== Mus musculus Atp1b1 – Sodium/potassium-transporting ATPase subunit beta-1 [P14094] (entries 1 to 251 of 503) ==

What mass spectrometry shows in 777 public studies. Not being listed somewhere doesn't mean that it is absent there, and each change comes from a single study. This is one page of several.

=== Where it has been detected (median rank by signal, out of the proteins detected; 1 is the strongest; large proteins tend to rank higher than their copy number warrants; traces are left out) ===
* brainstem	no. 12 of 5000 (2 studies, 9 to 15)
* intestinal epithelial cells	no. 16 of 7300 (1 study)
* hypothalamus	no. 17 of 3900 (9 studies, middle half 14 to 46)
* frontal cortex	no. 18 of 4200 (3 studies, 12 to 43)
* cultured hippocampal neurons	no. 20 of 4400 (1 study)
* small intestine epithelium	no. 20 of 4200 (2 studies, 13 to 28)
* hippocampal neurons	no. 29 of 7300 (2 studies, 13 to 45)
* corpus callosum	no. 28 of 5100 (2 studies, 18 to 37)
* cerebral cortex	no. 27 of 4400 (16 studies, middle half 22 to 78)
* medial prefrontal cortex	no. 22 of 2400 (1 study)
* hippocampal CA pyramidal cell layer	no. 29 of 3800 (1 study)
* dentate gyrus	no. 31 of 3800 (2 studies, 13 to 49)
* intestinal villus	no. 17 of 1000 (1 study)
* ventral tegmental area	no. 31 of 3200 (1 study)
* hippocampus	no. 35 of 4100 (49 studies, middle half 16 to 48)
* cerebellum	no. 34 of 3500 (12 studies, middle half 26 to 50)
* nucleus accumbens	no. 24 of 1700 (4 studies, 14 to 64)
* distal colon	no. 47 of 6000 (1 study)
* dentate gyrus granule cell layer	no. 40 of 3700 (1 study)
* kidney	no. 46 of 4800 (28 studies, middle half 29 to 110)
* brain	no. 44 of 4400 (48 studies, middle half 27 to 81)
* striatum	no. 46 of 4700 (11 studies, middle half 38 to 50)
* medial forebrain bundle	no. 26 of 1500 (1 study)
* primary neurons	no. 48 of 5000 (2 studies, 37 to 60)
* prefrontal cortex	no. 52 of 5600 (4 studies, 34 to 130)
* circle of Willis	no. 44 of 4000 (1 study)
* spinal cord	no. 40 of 3300 (6 studies, 12 to 71)
* ventral mesencephalon	no. 28 of 1500 (1 study)
* hippocampal graft (Homo sapiens with Mus musculus)	no. 64 of 7600 (1 study)
* proximal colon	no. 58 of 5900 (1 study)
* dorsal root ganglion	no. 67 of 7900 (3 studies, 66 to 81)
* caudate putamen	no. 31 of 1500 (1 study)
* motor cortex	no. 38 of 2100 (1 study)
* olfactory bulb	no. 52 of 3600 (3 studies, 16 to 100)
* astrocytes	no. 76 of 6800 (2 studies, 69 to 83)
* cortex	no. 47 of 2500 (5 studies, 16 to 130)
* brain endothelial cells	no. 66 of 4900 (4 studies, 34 to 100)
* colon epithelial cells	no. 67 of 4700 (5 studies, 22 to 2400)
* thalamus	no. 70 of 5200 (2 studies, 27 to 110)
* mixed forebrain culture	no. 59 of 3300 (1 study)
* intestine	no. 84 of 6000 (4 studies, 53 to 140)
* colon epithelium (Mus musculus with Citrobacter rodentium)	no. 92 of 6300 (1 study)
* submandibular gland	no. 81 of 3900 (1 study)
* jejunum	no. 88 of 4500 (4 studies, 61 to 140)
* kidney cortex	no. 56 of 1800 (1 study)
* cortical neurons	no. 95 of 4900 (9 studies, middle half 52 to 260)
* forebrain	no. 94 of 4700 (2 studies, 38 to 150)
* intestinal organoids	no. 98 of 4600 (3 studies, 54 to 240)
* cerebral microvessels	no. 72 of 2300 (1 study)
* sciatic nerve	no. 120 of 5500 (6 studies, 59 to 1700)
* kidney (Mus musculus with Mouse kidney parvovirus)	no. 73 of 2100 (1 study)
* intestinal crypt (Paneth cell-enriched)	no. 51 of 1000 (1 study)
* large intestine	no. 160 of 7300 (1 study)
* cortico-hippocampal neurons	no. 120 of 3800 (1 study)
* glomerulus	no. 130 of 4200 (5 studies, 12 to 1900)
* ileum	no. 86 of 1600 (3 studies, 45 to 150)
* neural retina	no. 180 of 6200 (2 studies, 160 to 210)
* hippocampal slice culture	no. 100 of 1800 (1 study)
* cecum	no. 160 of 4200 (1 study)
* Purkinje cells	no. 130 of 2600 (1 study)
* suprachiasmatic nucleus	no. 96 of 1500 (1 study)
* kidney tubules	no. 190 of 6100 (2 studies, 47 to 340)
* cardiac outflow tract	no. 210 of 6200 (1 study)
* forebrain excitatory neurons	no. 190 of 4700 (1 study)
* cortical cultures (Mus musculus with Human alphaherpesvirus 1)	no. 180 of 4100 (1 study)
* cortical cultures	no. 200 of 4200 (1 study)
* colonic mucus	no. 120 of 1500 (1 study)
* colon	no. 190 of 3400 (11 studies, middle half 160 to 240)
* retina	no. 180 of 3000 (16 studies, middle half 110 to 490)
* colon enterocytes	no. 140 of 1500 (1 study)
* colon absorptive progenitor cells	no. 150 of 1600 (1 study)
* intestinal juice	no. 72 of 360 (1 study)
* heart infarct border zone	no. 210 of 2900 (1 study)
* muscle-tendon junction	no. 230 of 3400 (1 study)
* paw skin	no. 340 of 6900 (2 studies, 200 to 480)
* hepatoma cells	no. 380 of 8600 (1 study)
* left ventricle	no. 280 of 4700 (6 studies, 80 to 560)
* heart	no. 240 of 3300 (37 studies, middle half 190 to 310)
* kidney glomerulus	no. 400 of 8800 (1 study)
* colon crypt stem cells	no. 170 of 1600 (1 study)
* skeletal muscle fibers	no. 160 of 1500 (3 studies, 63 to 180)
* right ventricle	no. 290 of 4800 (4 studies, 160 to 320)
* heart left ventricle	no. 220 of 2500 (8 studies, middle half 170 to 260)
* left atrium	no. 320 of 5300 (2 studies, 270 to 360)
* MEF cells	no. 320 of 5100 (1 study)
* soleus muscle	no. 240 of 2700 (9 studies, middle half 140 to 260)
* right atrium	no. 340 of 5500 (2 studies, 280 to 410)
* flexor digitorum brevis muscle	no. 190 of 1700 (1 study)
* intestinal smooth muscle	no. 140 of 960 (1 study)
* trachea	no. 170 of 1300 (1 study)
* inhibitory forebrain neurons	no. 300 of 3800 (1 study)
* orthotopic ovarian tumor	no. 150 of 930 (1 study)
* feces (microbial community with Mus musculus)	no. 130 of 680 (3 studies, 70 to 280)
* extensor digitorum longus muscle	no. 300 of 3400 (2 studies, 260 to 340)
* gastric epithelial cells	no. 350 of 4400 (1 study)
* microglia	no. 410 of 6000 (9 studies, middle half 190 to 510)
* pancreatic islets	no. 410 of 5700 (6 studies, 150 to 680)
* colon (Mus musculus with Citrobacter rodentium)	no. 380 of 4700 (1 study)
* ileum (Mus musculus with Schistosoma mansoni)	no. 180 of 1100 (1 study)
* pancreatic cancer cells	no. 480 of 7100 (1 study)
* diaphragm	no. 450 of 6100 (1 study)
* urine	no. 210 of 1300 (2 studies, 140 to 280)
* stomach	no. 520 of 7700 (3 studies, 450 to 520)
* primary hepatocytes	no. 420 of 4900 (2 studies, 100 to 740)
* MIN6 cells	no. 460 of 5600 (2 studies, 150 to 770)
* glomeruli	no. 610 of 9700 (1 study)
* prostate	no. 340 of 3100 (2 studies, 320 to 370)
* CGR8 cells	no. 500 of 6000 (1 study)
* colon secretory progenitor cells	no. 220 of 1100 (1 study)
* abscess interface (Mus musculus with Staphylococcus aureus)	no. 310 of 2200 (1 study)
* sublingual gland	no. 450 of 3900 (1 study)
* cardiomyocytes	no. 290 of 1600 (4 studies, 230 to 330)
* ear dermis	no. 330 of 2000 (1 study)
* podocytes	no. 550 of 5500 (2 studies, 320 to 770)
* adipose tissue	no. 600 of 6500 (1 study)
* back skin dermis	no. 320 of 1900 (1 study)
* quadriceps muscle	no. 430 of 3100 (3 studies, 390 to 510)
* pluripotent stem cells	no. 640 of 7000 (1 study)
* skeletal muscle	no. 440 of 3200 (17 studies, middle half 300 to 590)
* embryonic heart ventricle	no. 170 of 500 (1 study)
* hepatocytes	no. 570 of 5300 (4 studies, 230 to 1300)
* renal proximal tubule cells	no. 360 of 2000 (1 study)
* gastrocnemius muscle	no. 460 of 3400 (5 studies, 370 to 630)
* cortical astrocytes	no. 500 of 3900 (2 studies, 230 to 760)
* lung fibroblasts	no. 680 of 7100 (1 study)
* midbrain	no. 580 of 5100 (1 study)
* feces	no. 260 of 990 (1 study)
* thoracic aorta	no. 740 of 7900 (1 study)
* Y1 cells	no. 500 of 3400 (1 study)
* colon tuft cells	no. 250 of 830 (1 study)
* Paneth cells (Mus musculus with Salmonella enterica)	no. 580 of 4600 (1 study)
* aortic root	no. 430 of 2400 (1 study)
* Paneth cells	no. 590 of 4600 (1 study)
* pancreatic cancer organoids	no. 650 of 5100 (1 study)
* tibialis anterior muscle	no. 410 of 1900 (4 studies, 360 to 1300)
* induced regulatory T cells	no. 600 of 3800 (1 study)
* triceps brachii muscle	no. 440 of 2000 (1 study)
* GT1-7 cells	no. 610 of 3700 (1 study)
* C2C12 cells	no. 860 of 7200 (1 study)
* lung adenocarcinoma cells	no. 760 of 5500 (1 study)
* mesangial cells	no. 600 of 3500 (1 study)
* Neuro-2a cells	no. 930 of 6900 (3 studies, 500 to 1700)
* liver-recruited macrophages	no. 760 of 4600 (1 study)
* liver	no. 750 of 4500 (91 studies, middle half 590 to 960)
* alveolar type 2 cells	no. 730 of 3700 (1 study)
* mammary xenograft tumor (Homo sapiens with Mus musculus)	no. 1100 of 8100 (1 study)
* pancreatic epithelial cells	no. 900 of 5400 (1 study)
* superior mesenteric artery	no. 620 of 2400 (1 study)
* small intestine	no. 980 of 6000 (2 studies, 61 to 1900)
* glomerular endothelial cells	no. 800 of 4000 (1 study)
* tenocytes	no. 1000 of 6200 (1 study)
* spinal cord macrophages	no. 1200 of 8400 (1 study)
* mast cells	no. 1100 of 6600 (1 study)
* intestinal crypts	no. 850 of 3800 (2 studies, 13 to 1700)
* natural killer cells	no. 940 of 4600 (2 studies, 540 to 1300)
* saliva	no. 740 of 2700 (1 study)
* cortical neurons (Mus musculus with West Nile virus)	no. 990 of 4800 (1 study)
* embryonic stem cells	no. 1000 of 5000 (24 studies, middle half 860 to 1600)
* lung	no. 1000 of 5000 (19 studies, middle half 800 to 1600)
* intestinal dendritic cells	no. 360 of 580 (1 study)
* cultured microglia	no. 1300 of 7000 (1 study)
* iKras PDAC cells	no. 1100 of 5100 (1 study)
* muscle	no. 920 of 3500 (1 study)
* pulmonary artery smooth muscle cells	no. 750 of 2200 (1 study)
* blood basophils	no. 980 of 3700 (1 study)
* mIMCD-3 cells	no. 1200 of 5100 (2 studies, 1000 to 1300)
* gastruloids	no. 1200 of 5000 (1 study)
* embryonic fibroblasts	no. 1300 of 6400 (18 studies, middle half 950 to 2100)
* lymph node fibroblastic reticular cells	no. 870 of 2800 (1 study)
* blastocyst	no. 1100 of 4400 (3 studies, 920 to 2900)
* mini-oocytes	no. 1300 of 6000 (1 study)
* muscle stem cells	no. 1300 of 5900 (2 studies, 920 to 1700)
* Hepa 1-6 cells	no. 1500 of 7800 (1 study)
* tendon	no. 990 of 3000 (2 studies, 590 to 1400)
* cochlea	no. 650 of 1300 (1 study)
* kidney medullary cells	no. 1200 of 4200 (1 study)
* small cell lung cancer cells	no. 1400 of 5700 (1 study)
* thymus	no. 1700 of 7800 (3 studies, 1300 to 2400)
* neuroblastoma tumor	no. 1700 of 8200 (2 studies, 1500 to 1900)
* cerebrospinal fluid	no. 820 of 1900 (4 studies, 350 to 1000)
* kidney abscess (Mus musculus with Staphylococcus aureus)	no. 890 of 2100 (1 study)
* brown adipose tissue	no. 1300 of 4500 (10 studies, middle half 1100 to 1500)
* cortical GFP-negative cells	no. 1300 of 3900 (2 studies, 1200 to 1300)
* C2C12 myotubes	no. 1500 of 5300 (2 studies, 540 to 2400)
* bone marrow pro/pre-B cells	no. 1300 of 4200 (1 study)
* ovary	no. 1800 of 6900 (2 studies, 920 to 2600)
* rectus femoris muscle	no. 1100 of 2700 (1 study)
* reprogrammed hepatocytes	no. 1300 of 3800 (1 study)
* calvarial osteoblasts	no. 1600 of 4800 (1 study)
* muscle satellite cells	no. 1200 of 2700 (1 study)
* primary myoblasts	no. 1500 of 4100 (1 study)
* pre-B cells	no. 1300 of 3000 (2 studies, 840 to 1700)
* cecal contents (microbial community with Mus musculus)	no. 1000 of 1800 (1 study)
* peripheral nerve	no. 1300 of 2900 (1 study)
* RIL-175 cells	no. 1100 of 1900 (1 study)
* embryonic cerebral cortex	no. 1900 of 6200 (2 studies, 1500 to 2300)
* cortical thymic epithelial cells	no. 1300 of 2900 (1 study)
* naive CD8+ T cells	no. 1700 of 4700 (2 studies, 1200 to 2300)
* full-grown oocytes	no. 1600 of 3800 (2 studies, 1400 to 1700)
* aorta	no. 1800 of 4400 (3 studies, 1000 to 2000)
* sperm	no. 1800 of 4600 (2 studies, 1200 to 2500)
* testis	no. 2200 of 6600 (6 studies, 1600 to 2800)
* LM3 cells	no. 2100 of 5800 (1 study)
* bone marrow neutrophils	no. 1700 of 4000 (3 studies, 940 to 2700)
* visceral adipose tissue	no. 2200 of 6300 (2 studies, 1100 to 3200)
* epididymal white adipose tissue	no. 2000 of 4800 (3 studies, 1000 to 2400)
* embryo	no. 2100 of 5400 (2 studies, 1700 to 2400)
* MH22a cells	no. 2300 of 6300 (1 study)
* subcutaneous white adipose tissue	no. 2200 of 6100 (3 studies, 1100 to 2700)
* EpH4 cells	no. 1200 of 1800 (1 study)
* lung tumor	no. 2000 of 5000 (2 studies, 1200 to 2900)
* NIH-3T3 cells	no. 2300 of 6200 (2 studies, 720 to 3900)
* CD4+ T cells	no. 2600 of 7200 (4 studies, 2200 to 4700)
* spinal cord stem cell cultures	no. 2100 of 4900 (1 study)
* cecal submucosal edema	no. 1400 of 2100 (1 study)
* oocytes	no. 1900 of 3700 (3 studies, 1300 to 3500)
* fibroblasts	no. 2500 of 6400 (2 studies, 2000 to 3000)
* lens fiber cells	no. 1500 of 2300 (1 study)
* morula	no. 1800 of 3300 (1 study)
* pancreas	no. 2800 of 7400 (2 studies, 2600 to 2900)
* subcutaneous adipose tissue	no. 2600 of 6200 (2 studies, 2200 to 2900)
* lung neutrophils	no. 2100 of 4000 (2 studies, 2000 to 2100)
* CD8+ T cells	no. 2800 of 6700 (9 studies, middle half 2400 to 3700)
* CLU177 cells	no. 2200 of 4100 (1 study)
* head	no. 2600 of 5800 (1 study)
* KP-1 cells	no. 2100 of 3600 (1 study)
* 1-cell embryo	no. 1700 of 2500 (1 study)
* spleen	no. 3200 of 8200 (6 studies, 2900 to 5400)
* neural stem cells	no. 2900 of 6500 (2 studies, 1800 to 3900)
* T cells	no. 2900 of 6100 (1 study)
* naive CD4+ T cells	no. 2200 of 3500 (2 studies, 2100 to 2400)
* gonadal adipose tissue	no. 3000 of 6400 (1 study)
* forepaw	no. 2300 of 3500 (1 study)
* KPK cells	no. 2300 of 3700 (1 study)
* lineage-negative bone marrow cells	no. 2500 of 4000 (1 study)
* skin fibroblasts	no. 3000 of 5400 (1 study)
* lymph node T cells	no. 3600 of 7000 (1 study)
* somites	no. 3800 of 7500 (1 study)
* anterior presomitic mesoderm	no. 3900 of 7500 (1 study)
* gonadal white adipocytes	no. 4100 of 7600 (1 study)
* blood myeloid cells	no. 3600 of 6000 (1 study)
* spinal cord neural stem cells	no. 3500 of 5400 (1 study)
* liver sinusoidal endothelial cells	no. 3900 of 6500 (1 study)
* embryo head	no. 4200 of 7400 (1 study)
* spermatogonia	no. 4200 of 7300 (1 study)
* cecal microbiota (microbial community with Mus musculus)	no. 3900 of 5900 (1 study)
* B cells	no. 4000 of 6000 (1 study)
* posterior presomitic mesoderm	no. 4600 of 7400 (1 study)
* Th2 cells	no. 4500 of 7200 (1 study)
* peritoneal macrophages	no. 4600 of 6800 (1 study)
* spermatocytes	no. 4900 of 7000 (1 study)